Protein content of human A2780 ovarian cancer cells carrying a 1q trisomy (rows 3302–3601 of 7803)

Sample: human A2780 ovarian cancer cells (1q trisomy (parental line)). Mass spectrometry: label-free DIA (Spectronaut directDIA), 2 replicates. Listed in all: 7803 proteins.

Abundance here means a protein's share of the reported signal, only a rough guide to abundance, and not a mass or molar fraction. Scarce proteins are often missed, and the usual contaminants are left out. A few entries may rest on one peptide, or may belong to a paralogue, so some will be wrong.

Lysine-specific demethylase 5C (KDM5C): 46 ppm; Activating signal cointegrator 1 complex subunit 3 (ASCC3): 46 ppm; Palmitoyltransferase ZDHHC20 (ZDHHC20): 46 ppm; Kelch domain-containing protein 4 (KLHDC4): 46 ppm; N-alpha-acetyltransferase 30 (NAA30): 46 ppm; Probable ATP-dependent RNA helicase DHX40 (DHX40): 46 ppm; Endophilin-B2 (SH3GLB2): 46 ppm; EARP and GARP complex-interacting protein 1 (EIPR1): 46 ppm; Set1/Ash2 histone methyltransferase complex subunit ASH2 (ASH2L): 46 ppm.
Inositol hexakisphosphate and diphosphoinositol-pentakisphosphate kinase 2 (PPIP5K2): 46 ppm; Cytoskeleton-associated protein 2 (CKAP2): 46 ppm; Lipase maturation factor 2 (LMF2): 46 ppm; AP-4 complex subunit sigma-1 (AP4S1): 45 ppm; TELO2-interacting protein 1 homolog (TTI1): 45 ppm; NADH-ubiquinone oxidoreductase chain 6 (MT-ND6): 45 ppm; sn-1-specific diacylglycerol lipase ABHD11 (ABHD11): 45 ppm; Heparan sulfate 2-O-sulfotransferase 1 (HS2ST1): 45 ppm; Casein kinase I isoform epsilon (CSNK1E): 45 ppm.
Very long chain fatty acid elongase 5 (ELOVL5): 45 ppm; Sequestosome-1 (SQSTM1): 45 ppm; Ragulator complex protein LAMTOR5 (LAMTOR5): 45 ppm; Coxsackievirus and adenovirus receptor (CXADR): 45 ppm; Mitochondrial intermediate peptidase (MIPEP): 45 ppm; Cyclin-G-associated kinase (GAK): 45 ppm; RNA exonuclease 4 (REXO4): 45 ppm; Lysosomal Pro-X carboxypeptidase (PRCP): 45 ppm; E3 ubiquitin-protein ligase Itchy homolog (ITCH): 45 ppm.
Targeting protein for Xklp2 (TPX2): 45 ppm; Glutathione S-transferase C-terminal domain-containing protein (GSTCD): 45 ppm; Decreased expression in renal and prostate cancer protein (DERPC): 45 ppm; Stromal membrane-associated protein 2 (SMAP2): 45 ppm; Splicing factor YJU2 (YJU2): 45 ppm; E3 ubiquitin-protein ligase listerin (LTN1): 45 ppm; 28S rRNA (cytosine-C(5))-methyltransferase (NSUN5): 45 ppm; FAD-dependent oxidoreductase domain-containing protein 1 (FOXRED1): 45 ppm; Leucine-rich repeat-containing protein 58 (LRRC58): 45 ppm.
WD repeat-containing protein 11 (WDR11): 45 ppm; N-acetyltaurine hydrolase (PTER): 45 ppm; Multidrug resistance-associated protein 1 (ABCC1): 45 ppm; Catenin alpha-2 (CTNNA2): 45 ppm; 1,4-alpha-glucan-branching enzyme (GBE1): 45 ppm; Oxysterol-binding protein-related protein 9 (OSBPL9): 45 ppm; Ribonuclease H2 subunit B (RNASEH2B): 45 ppm; PCNA-associated factor (PCLAF): 45 ppm; BRISC and BRCA1-A complex member 2 (BABAM2): 45 ppm.
Negative elongation factor A (NELFA): 45 ppm; Lysosomal-associated transmembrane protein 4A (LAPTM4A): 45 ppm; Pumilio homolog 2 (PUM2): 45 ppm; Protein BRICK1 (BRK1): 45 ppm; N-alpha-acetyltransferase 20 (NAA20): 45 ppm; Ran-binding protein 9 (RANBP9): 45 ppm; LIM and senescent cell antigen-like-containing domain protein 1 (LIMS1): 45 ppm; Rho GTPase-activating protein 17 (ARHGAP17): 45 ppm; Protein furry homolog-like (FRYL): 45 ppm.
Endothelin-converting enzyme 2 (ECE2): 45 ppm; NADH dehydrogenase [ubiquinone] 1 alpha subcomplex subunit 7 (NDUFA7): 45 ppm; General transcription factor IIE subunit 1 (GTF2E1): 44 ppm; Malonate--CoA ligase ACSF3, mitochondrial (ACSF3): 44 ppm; COMM domain-containing protein 2 (COMMD2): 44 ppm; Non-structural maintenance of chromosomes element 4 homolog A (NSMCE4A): 44 ppm; Lysocardiolipin acyltransferase 1 (LCLAT1): 44 ppm; CDK-activating kinase assembly factor MAT1 (MNAT1): 44 ppm; Cytospin-B (SPECC1): 44 ppm.
DNA-directed RNA polymerase III subunit RPC2 (POLR3B): 44 ppm; Histidine--tRNA ligase, mitochondrial (HARS2): 44 ppm; Paired box protein Pax-9 (PAX9): 44 ppm; Serine hydrolase RBBP9 (RBBP9): 44 ppm; Epsin-1 (EPN1): 44 ppm; Archaemetzincin-2 (AMZ2): 44 ppm; Mitochondrial ornithine transporter 1 (SLC25A15): 44 ppm; Adenylate kinase 4, mitochondrial (AK4): 44 ppm; Receptor-interacting serine/threonine-protein kinase 1 (RIPK1): 44 ppm.
HCLS1-associated protein X-1 (HAX1): 44 ppm; Elongation factor-like GTPase 1 (EFL1): 44 ppm; Histone RNA hairpin-binding protein (SLBP): 44 ppm; Endoplasmic reticulum junction formation protein lunapark (LNPK): 44 ppm; 5-formyltetrahydrofolate cyclo-ligase (MTHFS): 44 ppm; Transcription initiation factor TFIID subunit 9B (TAF9B): 44 ppm; RAB11-binding protein RELCH (RELCH): 44 ppm; Polypyrimidine tract-binding protein 3 (PTBP3): 44 ppm; Transcriptional regulator QRICH1 (QRICH1): 44 ppm.
Uncharacterized protein C19orf47 (C19orf47): 44 ppm; Programmed cell death protein 2-like (PDCD2L): 44 ppm; Transmembrane protein 41A (TMEM41A): 44 ppm; Anaphase-promoting complex subunit 13 (ANAPC13): 44 ppm; Thiosulfate:glutathione sulfurtransferase (TSTD1): 44 ppm; Pyrroline-5-carboxylate reductase 3 (PYCR3): 44 ppm; Immunoglobulin-binding protein 1 (IGBP1): 44 ppm; Huntingtin-interacting protein 1-related protein (HIP1R): 44 ppm; TOX high mobility group box family member 4 (TOX4): 44 ppm.
GPI-anchor transamidase component PIGU (PIGU): 44 ppm; Origin recognition complex subunit 4 (ORC4): 43 ppm; Coiled-coil domain-containing protein 117 (CCDC117): 43 ppm; Egl nine homolog 1 (EGLN1): 43 ppm; Maspardin (SPG21): 43 ppm; Leucine-rich repeat flightless-interacting protein 1 (LRRFIP1): 43 ppm; NmrA-like family domain-containing protein 1 (NMRAL1): 43 ppm; PH-interacting protein (PHIP): 43 ppm; Ubiquitin carboxyl-terminal hydrolase 48 (USP48): 43 ppm.
Cathepsin Z (CTSZ): 43 ppm; Thyroid transcription factor 1-associated protein 26 (CCDC59): 43 ppm; Methylthioribulose-1-phosphate dehydratase (APIP): 43 ppm; Molybdopterin synthase sulfur carrier subunit (MOCS2): 43 ppm; Huntingtin-interacting protein K (HYPK): 43 ppm; G protein-regulated inducer of neurite outgrowth 3 (GPRIN3): 43 ppm; Translation initiation factor IF-2, mitochondrial (MTIF2): 43 ppm; Acyl-CoA dehydrogenase family member 10 (ACAD10): 43 ppm; DNA-directed RNA polymerase, mitochondrial (POLRMT): 43 ppm.
Transmembrane emp24 domain-containing protein 1 (TMED1): 43 ppm; Probable E3 ubiquitin-protein ligase IRF2BPL (IRF2BPL): 43 ppm; Toll-interacting protein (TOLLIP): 43 ppm; Fanconi anemia group J protein (BRIP1): 43 ppm; Ankyrin repeat domain-containing protein SOWAHC (SOWAHC): 43 ppm; NAD-dependent protein deacetylase sirtuin-1 (SIRT1): 43 ppm; Rhotekin (RTKN): 43 ppm; TOM1-like protein 1 (TOM1L1): 43 ppm; Rabankyrin-5 (ANKFY1): 43 ppm.
Serine/threonine-protein kinase LATS1 (LATS1): 43 ppm; Disintegrin and metalloproteinase domain-containing protein 10 (ADAM10): 43 ppm; Large ribosomal subunit protein mL48 (MRPL48): 43 ppm; BPTF-associated chromatin complex component 1 (BACC1): 43 ppm; Serine palmitoyltransferase 1 (SPTLC1): 43 ppm; Caskin-2 (CASKIN2): 43 ppm; Cleavage and polyadenylation specificity factor subunit 4 (CPSF4): 43 ppm; Protein phosphatase EYA4 (EYA4): 43 ppm; Pre-mRNA-splicing factor CWC22 homolog (CWC22): 43 ppm.
Terminal uridylyltransferase 4 (TUT4): 43 ppm; Guanine nucleotide-binding protein G(i) subunit alpha-1 (GNAI1): 43 ppm; Transcription elongation factor SPT5 (SUPT5H): 43 ppm; Oligoribonuclease, mitochondrial (REXO2): 43 ppm; Carnitine O-palmitoyltransferase 1, liver isoform (CPT1A): 43 ppm; THO complex subunit 5 (THOC5): 43 ppm; Bromodomain adjacent to zinc finger domain protein 2A (BAZ2A): 43 ppm; RNA-binding protein 7 (RBM7): 43 ppm; Vacuolar protein-sorting-associated protein 36 (VPS36): 43 ppm.
Zinc finger C3HC-type protein 1 (ZC3HC1): 43 ppm; F-box only protein 7 (FBXO7): 43 ppm; Protein PALS1 (PALS1): 43 ppm; Ubiquitin carboxyl-terminal hydrolase 1 (USP1): 43 ppm; Plakophilin-4 (PKP4): 43 ppm; CCR4-NOT transcription complex subunit 11 (CNOT11): 43 ppm; Nuclear transcription factor Y subunit gamma (NFYC): 43 ppm; E3 ubiquitin-protein ligase TRIP12 (TRIP12): 43 ppm; Pre-mRNA-splicing factor ISY1 homolog (ISY1): 43 ppm.
Phosducin-like protein (PDCL): 42 ppm; ETS-related transcription factor Elf-3 (ELF3): 42 ppm; RNA polymerase II subunit A C-terminal domain phosphatase (CTDP1): 42 ppm; Cationic amino acid transporter 2 (SLC7A2): 42 ppm; Probable E3 ubiquitin-protein ligase HERC4 (HERC4): 42 ppm; tRNA N(3)-cytidine methyltransferase METTL2A (METTL2A): 42 ppm; Cohesin subunit SA-2 (STAG2): 42 ppm; Caspase-8 (CASP8): 42 ppm; Synaptojanin-2-binding protein (SYNJ2BP): 42 ppm.
Acylphosphatase-2 (ACYP2): 42 ppm; Alanyl-tRNA editing protein Aarsd1 (AARSD1): 42 ppm; MRG/MORF4L-binding protein (MRGBP): 42 ppm; GDP-fucose protein O-fucosyltransferase 1 (POFUT1): 42 ppm; Vacuolar protein sorting-associated protein 26B (VPS26B): 42 ppm; Trafficking protein particle complex subunit 5 (TRAPPC5): 42 ppm; Cyclin-dependent kinases regulatory subunit 2 (CKS2): 42 ppm; Leucine carboxyl methyltransferase 1 (LCMT1): 42 ppm; BUD13 homolog (BUD13): 42 ppm.
WD repeat-containing protein 74 (WDR74): 42 ppm; Sphingolipid delta(4)-desaturase DES1 (DEGS1): 42 ppm; Phosphatidylinositol 4-kinase type 2-alpha (PI4K2A): 42 ppm; Mitochondrial Rho GTPase 2 (RHOT2): 42 ppm; Ufm1-specific protease 2 (UFSP2): 42 ppm; COMM domain-containing protein 3 (COMMD3): 42 ppm; Renin receptor (ATP6AP2): 42 ppm; Lysosomal cholesterol signaling protein (GPR155): 42 ppm; Pirin (PIR): 42 ppm.
Histone acetyltransferase KAT7 (KAT7): 42 ppm; PCI domain-containing protein 2 (PCID2): 42 ppm; Peptide deformylase, mitochondrial (PDF): 42 ppm; Polypeptide N-acetylgalactosaminyltransferase 1 (GALNT1): 42 ppm; Starch-binding domain-containing protein 1 (STBD1): 42 ppm; Carboxymethylenebutenolidase homolog (CMBL): 42 ppm; Hippocalcin-like protein 1 (HPCAL1): 42 ppm; Protein KHNYN (KHNYN): 42 ppm; Glutamate--cysteine ligase regulatory subunit (GCLM): 42 ppm.
Pyrroline-5-carboxylate reductase 1, mitochondrial (PYCR1): 42 ppm; CDK5 regulatory subunit-associated protein 3 (CDK5RAP3): 42 ppm; Regulator of nonsense transcripts 2 (UPF2): 42 ppm; Interferon regulatory factor 3 (IRF3): 42 ppm; Malonyl-CoA-acyl carrier protein transacylase, mitochondrial (MCAT): 41 ppm; Intraflagellar transport protein 25 homolog (IFT25): 41 ppm; Desmin (DES): 41 ppm; 45 kDa calcium-binding protein (SDF4): 41 ppm; Histone PARylation factor 1 (HPF1): 41 ppm.
Elongator complex protein 2 (ELP2): 41 ppm; Protein O-glucosyltransferase 1 (POGLUT1): 41 ppm; Nuclear receptor coactivator 5 (NCOA5): 41 ppm; Succinate dehydrogenase [ubiquinone] cytochrome b small subunit, mitochondrial (SDHD): 41 ppm; tRNA (guanine(37)-N(1))-methyltransferase (TRMT5): 41 ppm; VIP36-like protein (LMAN2L): 41 ppm; Glycogenin-1 (GYG1): 41 ppm; Phosphatidylinositol transfer protein alpha isoform (PITPNA): 41 ppm; Regulatory-associated protein of mTOR (RPTOR): 41 ppm.
RCC1-like G exchanging factor-like protein (RCC1L): 41 ppm; Lysosomal-associated transmembrane protein 4B (LAPTM4B): 41 ppm; DNA polymerase delta subunit 3 (POLD3): 41 ppm; Conserved oligomeric Golgi complex subunit 4 (COG4): 41 ppm; NAD-dependent protein deacylase sirtuin-5, mitochondrial (SIRT5): 41 ppm; Importin-8 (IPO8): 41 ppm; Transcription factor E2F4 (E2F4): 41 ppm; AP-1 complex subunit sigma-2 (AP1S2): 41 ppm; CREB-regulated transcription coactivator 1 (CRTC1): 41 ppm.
Rab GTPase-binding effector protein 2 (RABEP2): 41 ppm; Retinol dehydrogenase 14 (RDH14): 41 ppm; Glucose-6-phosphatase 3 (G6PC3): 41 ppm; Tumor suppressor candidate 2 (TUSC2): 41 ppm; Lysosomal acid lipase/cholesteryl ester hydrolase (LIPA): 41 ppm; Influenza virus NS1A-binding protein (IVNS1ABP): 41 ppm; Syntaxin-18 (STX18): 41 ppm; LIM domain-binding protein 1 (LDB1): 41 ppm; Nuclear receptor subfamily 2 group F member 6 (NR2F6): 41 ppm.
Zinc finger MYM-type protein 4 (ZMYM4): 41 ppm; Homeobox protein Hox-B9 (HOXB9): 41 ppm; Alpha-mannosidase 2 (MAN2A1): 41 ppm; Ubiquitin/ISG15-conjugating enzyme E2 L6 (UBE2L6): 41 ppm; Protein JTB (JTB): 41 ppm; Ribosomal protein S6 kinase alpha-1 (RPS6KA1): 41 ppm; Dual specificity protein kinase TTK (TTK): 41 ppm; WD repeat domain phosphoinositide-interacting protein 3 (WDR45B): 41 ppm; Protein Shroom3 (SHROOM3): 41 ppm.
Pyruvate dehydrogenase phosphatase regulatory subunit, mitochondrial (PDPR): 41 ppm; Secretory carrier-associated membrane protein 2 (SCAMP2): 40 ppm; Protein sprouty homolog 1 (SPRY1): 40 ppm; WD repeat-containing protein 26 (WDR26): 40 ppm; Golgi pH regulator A (GPR89A/GPR89B): 40 ppm; Serine/threonine-protein phosphatase 2A 56 kDa regulatory subunit epsilon isoform (PPP2R5E): 40 ppm; Long-chain-fatty-acid--CoA ligase 1 (ACSL1): 40 ppm; Pre-mRNA-splicing regulator WTAP (WTAP): 40 ppm; Occludin (OCLN): 40 ppm.
Cyclin-dependent kinase 16 (CDK16): 40 ppm; Syntaxin-8 (STX8): 40 ppm; Heat shock factor-binding protein 1 (HSBP1): 40 ppm; Tetratricopeptide repeat protein 38 (TTC38): 40 ppm; TBC1 domain family member 10B (TBC1D10B): 40 ppm; Protein XRP2 (RP2): 40 ppm; Tuftelin-interacting protein 11 (TFIP11): 40 ppm; Endoplasmic reticulum lectin 1 (ERLEC1): 40 ppm; TraB domain-containing protein (TRABD): 40 ppm.
Lysophosphatidylserine lipase ABHD12 (ABHD12): 40 ppm; E3 ubiquitin-protein ligase ARIH2 (ARIH2): 40 ppm; CAP-Gly domain-containing linker protein 1 (CLIP1): 40 ppm; Tyrosine-protein phosphatase non-receptor type substrate 1 (SIRPA): 40 ppm; Protein Niban 2 (NIBAN2): 40 ppm; E3 ubiquitin-protein ligase MARCHF5 (MARCHF5): 40 ppm; PHD finger protein 23 (PHF23): 40 ppm; Serine/threonine-protein kinase VRK3 (VRK3): 40 ppm; 2-oxoisovalerate dehydrogenase subunit alpha, mitochondrial (BCKDHA): 40 ppm.
SWI/SNF-related matrix-associated actin-dependent regulator of chromatin subfamily D member 1 (SMARCD1): 40 ppm; Ferritin heavy chain (FTH1): 40 ppm; Suppressor of SWI4 1 homolog (PPAN): 40 ppm; High affinity cationic amino acid transporter 1 (SLC7A1): 40 ppm; PRA1 family protein 2 (PRAF2): 40 ppm; Intermembrane lipid transfer protein VPS13D (VPS13D): 40 ppm; Protein phosphatase 1A (PPM1A): 40 ppm; High mobility group nucleosome-binding domain-containing protein 5 (HMGN5): 40 ppm; Migration and invasion enhancer 1 (MIEN1): 40 ppm.
Serine/threonine-protein kinase TBK1 (TBK1): 40 ppm; Protein phosphatase 1 regulatory subunit 3D (PPP1R3D): 40 ppm; Coiled-coil domain-containing protein 8 (CCDC8): 40 ppm; Selenocysteine-specific elongation factor (EEFSEC): 40 ppm; Myeloid leukemia factor 2 (MLF2): 40 ppm; Transmembrane protein 263 (TMEM263): 40 ppm; Deoxyribose-phosphate aldolase (DERA): 40 ppm; REST corepressor 1 (RCOR1): 40 ppm; Focadhesin (FOCAD): 40 ppm.
Cleavage stimulation factor subunit 2 tau variant (CSTF2T): 40 ppm; Multiple inositol polyphosphate phosphatase 1 (MINPP1): 40 ppm; Ras-related GTP-binding protein C (RRAGC): 40 ppm; ATPase family AAA domain-containing protein 2 (ATAD2): 40 ppm; Large ribosomal subunit protein mL66 (MRPS18A): 40 ppm; Magnesium transporter NIPA2 (NIPA2): 40 ppm; Transcription initiation factor TFIID subunit 4 (TAF4): 40 ppm; DNA (cytosine-5)-methyltransferase 3A (DNMT3A): 40 ppm; Histone-lysine N-methyltransferase SETDB2 (SETDB2): 40 ppm.
Dedicator of cytokinesis protein 10 (DOCK10): 40 ppm; Hepatocyte growth factor (HGF): 39 ppm; Golgi integral membrane protein 4 (GOLIM4): 39 ppm; GATOR2 complex protein WDR59 (WDR59): 39 ppm; Leucine-rich repeat-containing protein 41 (LRRC41): 39 ppm; Mothers against decapentaplegic homolog 4 (SMAD4): 39 ppm; TGF-beta-activated kinase 1 and MAP3K7-binding protein 1 (TAB1): 39 ppm; E3 ubiquitin-protein ligase TRIM33 (TRIM33): 39 ppm; HEAT repeat-containing protein 6 (HEATR6): 39 ppm.
Acetyl-coenzyme A transporter 1 (SLC33A1): 39 ppm; Myeloid-associated differentiation marker (MYADM): 39 ppm; Cyclin-dependent kinases regulatory subunit 1 (CKS1B): 39 ppm; EF-hand domain-containing protein D1 (EFHD1): 39 ppm; Protein farnesyltransferase subunit beta (FNTB): 39 ppm; Glycosaminoglycan xylosylkinase (FAM20B): 39 ppm; Ras-related protein Rab-25 (RAB25): 39 ppm, detected in 1 of 2; Large ribosomal subunit protein mL52 (MRPL52): 39 ppm; Chromobox protein homolog 2 (CBX2): 39 ppm.
Guanylate kinase (GUK1): 39 ppm; CDKN2A-interacting protein (CDKN2AIP): 39 ppm; Ectoderm-neural cortex protein 1 (ENC1): 39 ppm.